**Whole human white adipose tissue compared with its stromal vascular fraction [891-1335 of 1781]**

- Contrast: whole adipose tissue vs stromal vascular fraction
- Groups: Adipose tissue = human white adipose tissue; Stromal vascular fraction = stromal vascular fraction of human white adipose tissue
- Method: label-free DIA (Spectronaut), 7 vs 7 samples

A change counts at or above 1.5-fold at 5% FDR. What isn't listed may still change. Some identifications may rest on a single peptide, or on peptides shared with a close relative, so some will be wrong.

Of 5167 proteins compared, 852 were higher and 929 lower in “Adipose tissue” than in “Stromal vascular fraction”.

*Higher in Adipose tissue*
symbol	fold	q
ACSS3	2.2x	0.0002
EPB41L1	2.2x	0.0001
TGFBI	2.2x	0.002
CYSTM1	2.2x	0.007
CCDC88A	2.2x	0.02
PTPN11	2.2x	1e-06
MIF4GD	2.2x	0.004
SUOX	2.2x	0.0001
TTC9C	2.2x	0.02
KIF1B	2.2x	0.006
C9	2.2x	0.007
TNKS1BP1	2.2x	0.0002
PLCD1	2.2x	4e-05
ACOT1	2.2x	5e-05
CAMK1D	2.2x	0.02
TMUB1	2.2x	0.005
C3	2.2x	0.004
GPX1	2.2x	5e-05
POLR2M	2.2x	0.03
TBC1D24	2.2x	0.01
IRS1	2.2x	0.003
PDHX	2.2x	2e-05
CAV2	2.1x	0.003
UBXN4	2.1x	0.004
EHBP1	2.1x	4e-05
NDUFS6	2.1x	0.009
GCLC	2.1x	0.02
GFPT1	2.1x	9e-05
CDC42EP1	2.1x	0.004
PGD	2.1x	0.0001
OCRL	2.1x	0.01
SH3KBP1	2.1x	7e-05
HADH	2.1x	0.0008
TTC39C	2.1x	0.01
ALDOA	2.1x	1e-05
MLF2	2.1x	0.02
ZNRD2	2.1x	0.02
UFD1	2.1x	4e-05
DNAJB2	2.1x	0.001
KLC4	2.1x	0.0002
ARMCX6	2.1x	0.008
LDHA	2.1x	4e-06
AK4	2.1x	0.004
STX6	2.1x	0.0005
NENF	2.1x	0.002
CRK	2.1x	0.0001
CAVIN2	2.1x	0.001
RCN2	2.1x	0.003
TOM1	2.1x	6e-07
DNPH1	2.1x	0.006
PLPP1	2.1x	0.003
DHCR7	2.1x	0.001
LAIR1	2.1x	0.0003
HINT3	2.1x	5e-05
HIC2	2.1x	0.0003
FLAD1	2.1x	0.0007
IGHV3-49	2.1x	0.05
RABGGTB	2.1x	0.001
CD109	2.1x	0.005
GPI	2.1x	8e-05
RNF181	2.1x	0.003
TUBB4B	2.1x	0.0005
ALDH4A1	2.1x	0.0002
SPARC	2.1x	0.0008
VAPB	2.1x	0.0006
TUBA8	2.1x	0.008
CD99	2.1x	0.002
SLC22A3	2.1x	0.005
MAOA	2.1x	0.0001
CSDE1	2.1x	8e-05
ITPK1	2x	0.002
SYNPO2	2x	0.009
LAMA5	2x	0.003
IPO8	2x	0.003
NTAN1	2x	0.02
ACADL	2x	0.001
GFER	2x	0.002
APOL2	2x	2e-05
TOMM20	2x	0.005
GPT2	2x	0.03
RTN4IP1	2x	0.02
CALM1/CALM2/CALM3	2x	0.001
PRKACA	2x	0.0002
TIMM10	2x	0.002
PLA2G4A	2x	0.002
ZBTB16	2x	0.02
FUNDC2	2x	1e-05
CLMP	2x	0.02
PEBP1	2x	0.0002
KLB	2x	0.03
UBL3	2x	0.003
OXLD1	2x	0.008
VCL	2x	1e-06
MPST	2x	0.0009
SMYD2	2x	0.04
SLC2A4	2x	0.01
CRYBG3	2x	0.02
RAB18	2x	2e-05
HSD11B1	2x	0.04
TTLL12	2x	0.009
ADCY6	2x	0.004
GLYAT	2x	0.002
RSU1	1.9x	0.0001
GSTM2	1.9x	0.002
ADRA2A	1.9x	0.0001
LSS	1.9x	0.002
C19orf25	1.9x	0.002
RAD23B	1.9x	7e-05
FAM114A1	1.9x	6e-05
UAP1	1.9x	0.002
PSMB7	1.9x	0.001
GIPC1	1.9x	0.0009
BCAP31	1.9x	0.0002
PSMB6	1.9x	0.002
CDC42EP4	1.9x	0.001
EHHADH	1.9x	0.0006
MMAB	1.9x	0.003
VTI1A	1.9x	0.001
FHIP2A	1.9x	0.003
LIMS1	1.9x	3e-05
CNN1	1.9x	0.005
NUBP1	1.9x	0.03
AOC3	1.9x	0.0007
SORT1	1.9x	0.0004
SGCD	1.9x	0.0002
SRP19	1.9x	0.0005
FRMD4A	1.9x	0.05
UTRN	1.9x	8e-05
ABCA1	1.9x	0.04
MICU3	1.9x	0.02
PLXDC2	1.9x	0.0005
STX12	1.9x	0.0002
SNAPIN	1.9x	0.002
AFG2A	1.9x	0.02
IFT25	1.9x	0.007
SYAP1	1.9x	0.0007
APLP2	1.9x	0.003
SLC25A10	1.9x	6e-05
SQSTM1	1.9x	0.004
TATDN3	1.9x	0.04
LZTFL1	1.9x	0.02
STX11	1.9x	0.01
DTX3L	1.9x	0.0009
SIRT2	1.9x	0.0008
RNF14	1.9x	0.04
PTGR1	1.9x	0.005
CCDC50	1.9x	0.01
BACH1	1.9x	0.04
TMEM126A	1.9x	0.003
APOC4-APOC2	1.9x	0.0008
GPAM	1.9x	0.0001
CMPK1	1.9x	6e-05
TGOLN2	1.9x	0.0009
SH3D19	1.9x	0.001
RBP4	1.8x	0.02
MAP3K20	1.8x	0.002
VPS4A	1.8x	0.006
XPNPEP3	1.8x	0.03
GSTZ1	1.8x	8e-05
RILPL1	1.8x	0.008
LIN7C	1.8x	0.0002
SERPIND1	1.8x	0.02
GSDME	1.8x	0.02
MFN2	1.8x	0.0005
ENO3	1.8x	0.01
PGRMC1	1.8x	0.007
PSMD9	1.8x	0.02
LTBP4	1.8x	0.02
VPS37C	1.8x	0.005
SLC1A5	1.8x	0.003
ATL3	1.8x	6e-05
LAMTOR3	1.8x	0.02
CES1	1.8x	0.005
STX16	1.8x	0.02
GAMT	1.8x	0.01
NME2P1	1.8x	0.009
USE1	1.8x	0.03
TMED8	1.8x	0.003
DLC1	1.8x	0.04
SUSD2	1.8x	0.05
PPP2R2D	1.8x	0.001
SLC25A16	1.8x	0.001
RABGGTA	1.8x	0.0006
DDT	1.8x	0.0007
STARD7	1.8x	0.001
BAD	1.8x	0.002
COX17	1.8x	0.04
PPCDC	1.8x	0.02
SPTBN1	1.8x	0.0002
ABLIM1	1.8x	0.01
HSDL2	1.8x	0.006
UQCRB	1.8x	0.0001
SULT1A1	1.8x	0.02
DTNA	1.8x	0.0004
CAV1	1.8x	0.006
OXCT1	1.8x	0.0002
SBDS	1.8x	0.0006
TTC1	1.8x	0.02
TMEM245	1.8x	0.008
PPARD	1.8x	0.02
DCTN2	1.8x	0.0001
MRPS15	1.8x	0.03
WFS1	1.8x	0.0006
MAPRE3	1.8x	0.03
LPP	1.8x	0.001
PFDN1	1.8x	0.001
CSTB	1.8x	0.002
UBE4A	1.8x	0.006
SLC25A46	1.8x	0.01
NT5DC1	1.8x	0.01
SCCPDH	1.8x	0.0001
GYS1	1.8x	0.0009
LANCL1	1.8x	1e-05
PTGR2	1.8x	0.01
AK1	1.8x	0.01
LDHD	1.7x	0.03
RPL17	1.7x	0.002
ATP5ME	1.7x	0.03
FHIT	1.7x	0.008
DCAKD	1.7x	0.004
LACTB2	1.7x	0.002
PBXIP1	1.7x	0.01

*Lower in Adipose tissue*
symbol	fold	q
ARPC2	2.1x	2e-05
ARL6IP4	2.1x	0.0003
POLR2B	2.1x	9e-06
CDK7	2x	0.01
ALG6	2x	0.02
GOLIM4	2x	0.008
PSME2	2x	5e-05
CREG1	2x	0.007
PTGS1	2x	0.02
MYADM	2x	0.0001
CLDN5	2x	0.006
ARPC5	2x	5e-05
ZMIZ1	2x	0.003
RPS26/RPS26P11	2x	0.002
CAPN5	2x	0.003
RAB27A	2x	0.009
LBR	2x	0.02
HDAC2	2x	2e-05
RBP7	2x	0.01
GSDMD	2x	0.02
C4A	2x	0.01
SMAP2	2x	0.05
FSCN1	2x	5e-05
PML	2x	0.0008
HMGN1	2x	0.0005
PDGFRB	2x	0.0001
PRPF8	2x	4e-06
TM9SF2	2x	8e-05
ARHGAP25	2x	0.04
TRIM25	2x	0.001
PEX11B	2x	0.0006
MCU	2x	1e-05
HNRNPA1	2x	0.0001
AP3D1	2x	0.005
VKORC1	2x	0.01
TES	2x	0.0002
POGLUT3	2x	0.002
SPTLC1	2x	0.003
ADD1	2x	0.04
U2AF2	2x	0.01
XPC	2x	0.001
SRRT	2x	6e-05
PRAF2	2x	0.001
ATP5MF-PTCD1	2x	0.0002
IRAG1	2x	0.05
SP100	2x	0.0001
DPYSL3	2x	8e-05
IL3RA	2x	0.02
PDPR	2x	7e-05
ARHGEF1	2x	7e-05
NELFA	2x	0.005
MGST2	2x	0.0002
BST2	2x	0.002
HMGN4	2x	0.001
SPTLC2	2x	0.02
SUPT16H	2x	1e-05
PPP2R5E	2x	0.0003
DERA	2x	0.006
TM9SF3	2x	0.0002
RPS13	2x	0.001
NFIB	2x	0.0005
ABCA6	2x	0.008
DAB2	2x	0.02
CAP1	2x	6e-06
RBM4	2x	0.0001
PACSIN2	2x	2e-05
DIAPH1	2x	0.0005
RCC1	2x	0.002
ADAR	2x	0.003
MYH11	2x	0.01
PDIA5	2x	0.0007
GTF2F2	2x	0.02
AP2A2	2x	0.0007
ANP32E	1.9x	0.01
PFKP	1.9x	0.01
SNRPG	1.9x	0.002
XRCC1	1.9x	0.006
CMAS	1.9x	0.0008
CPNE1	1.9x	0.003
CPVL	1.9x	0.01
NUDT21	1.9x	0.0002
LRCH4	1.9x	0.008
MT-ND4	1.9x	0.01
PRKD2	1.9x	0.01
PAF1	1.9x	0.04
HNRNPUL2	1.9x	0.0005
LLGL1	1.9x	0.02
SMC3	1.9x	6e-05
LUC7L3	1.9x	0.006
SPCS3	1.9x	4e-05
UBE2I	1.9x	0.001
TMTC3	1.9x	0.007
SF3B1	1.9x	2e-05
MTA1	1.9x	0.02
ATL1	1.9x	0.04
IL16	1.9x	0.04
CREB1	1.9x	9e-05
NFKB1	1.9x	0.0008
TOR1AIP1	1.9x	0.0001
GBP1	1.9x	0.0009
NONO	1.9x	4e-05
SF3B3	1.9x	2e-05
WDR43	1.9x	0.04
ZMAT2	1.9x	0.002
CHERP	1.9x	0.005
NIPSNAP1	1.9x	0.02
NFIA	1.9x	0.0005
U2SURP	1.9x	0.0002
RNF213	1.9x	0.01
POLR2H	1.9x	0.0003
PLEK	1.9x	0.05
GOT2	1.9x	9e-05
HNRNPD	1.9x	0.0003
CKAP4	1.9x	0.0002
HMGN3	1.9x	0.004
RRP9	1.9x	0.009
DIS3	1.9x	0.008
NAGLU	1.9x	0.02
DDX23	1.9x	0.004
FIBP	1.9x	0.002
GIMAP4	1.9x	0.01
LGALS3BP	1.9x	7e-05
STARD3	1.9x	0.003
EZR	1.9x	0.0004
CPSF6	1.9x	0.0009
ILF2	1.9x	5e-05
CDH13	1.9x	0.003
ANKRD13A	1.9x	0.004
CTSD	1.9x	0.03
HNRNPR	1.9x	0.0001
MAPK14	1.9x	0.0001
CD59	1.9x	0.003
RP2	1.9x	0.0001
SUPT5H	1.9x	0.0008
RPS18	1.9x	0.001
DHX9	1.9x	6e-06
PRKDC	1.9x	3e-06
ORMDL2	1.9x	0.02
FARP1	1.9x	0.006
ITGAX	1.8x	0.05
EFHD2	1.8x	0.004
CYP51A1	1.8x	0.02
GLG1	1.8x	0.0003
RPS6KB1	1.8x	0.003
ACTR3B	1.8x	0.0004
POTEF	1.8x	0.0002
NAGA	1.8x	0.0004
GORASP1	1.8x	0.001
CYFIP1	1.8x	0.0001
NASP	1.8x	0.0005
ALG3	1.8x	0.01
SNRNP200	1.8x	0.001
PARP10	1.8x	0.01
LRCH3	1.8x	0.002
ARPC4	1.8x	2e-05
SNX2	1.8x	0.0008
TSPAN9	1.8x	0.002
POLR2G	1.8x	0.01
MYO1B	1.8x	0.004
NUCB2	1.8x	0.002
SNX27	1.8x	0.005
ERAP2	1.8x	0.002
AP2M1	1.8x	5e-05
LEMD2	1.8x	0.0006
CD63	1.8x	0.005
CNBP	1.8x	0.009
EFTUD2	1.8x	2e-05
TRIM22	1.8x	0.01
NPC2	1.8x	0.0004
ITIH1	1.8x	0.03
ATP13A1	1.8x	0.01
SMARCD2	1.8x	0.02
DNM1	1.8x	0.02
ABCA8	1.8x	0.002
SMC1A	1.8x	0.0002
DPY19L1	1.8x	0.0004
PRPF6	1.8x	0.0001
SLC33A1	1.8x	0.01
FAM50A	1.8x	0.01
SEC61A2	1.8x	0.008
THYN1	1.8x	0.0007
RPN2	1.8x	9e-05
U2AF1	1.8x	0.001
FUBP1	1.8x	0.0009
FLII	1.8x	2e-05
ACTR3	1.8x	0.0006
ADAM15	1.8x	0.005
HNRNPA2B1	1.8x	0.0001
DOCK9	1.8x	0.004
TMEM65	1.8x	0.01
CAPG	1.8x	0.007
UBLCP1	1.8x	0.0002
NEDD4	1.8x	0.001
GBA1	1.8x	0.002
STT3A	1.8x	7e-05
MOSPD2	1.8x	0.0006
IREB2	1.8x	0.0001
KHSRP	1.8x	0.0001
BID	1.8x	0.03
GNAZ	1.8x	0.001
PPP4R3A	1.8x	0.03
NUMA1	1.8x	0.0001
SLFN5	1.8x	0.001
HNRNPK	1.8x	0.0002
RCN3	1.8x	0.0004
BCLAF1	1.8x	0.0009
GIT2	1.8x	0.004
SMARCC2	1.8x	0.0005
LRRFIP1	1.8x	0.004
LAMP1	1.8x	0.001
HNRNPU	1.8x	5e-06
GNPDA1	1.8x	0.02
NUP188	1.8x	0.001
TSR2	1.8x	0.03
WDR3	1.8x	0.006
NMNAT1	1.8x	0.006
TMBIM6	1.7x	0.001
ILKAP	1.7x	0.01
ADSS2	1.7x	0.008
IFIT5	1.7x	0.03
GABPA	1.7x	0.006
ERO1A	1.7x	0.0001
CCAR2	1.7x	6e-05